# Nucleolar protein 3 (HSF4) in Sus scrofa

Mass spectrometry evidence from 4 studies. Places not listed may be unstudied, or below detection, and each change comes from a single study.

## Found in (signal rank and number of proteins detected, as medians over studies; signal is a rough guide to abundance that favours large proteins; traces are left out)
  fermented sausage (Sus scrofa with Lactococcus lactis); rank 700 of 1900 (1 study)
  heart left ventricle; rank 1300 of 3500 (1 study)
  skeletal muscle; rank 1700 of 3000 (1 study)

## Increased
  6 months vs 0 months old, large-body Lijiang pigs, in longissimus dorsi muscle of large-body Lijiang pigs: 5-fold (n=3)
  6 months vs 0 months old, small-body Lijiang pigs, in longissimus dorsi muscle of small-body Lijiang pigs: 4.7-fold (n=3)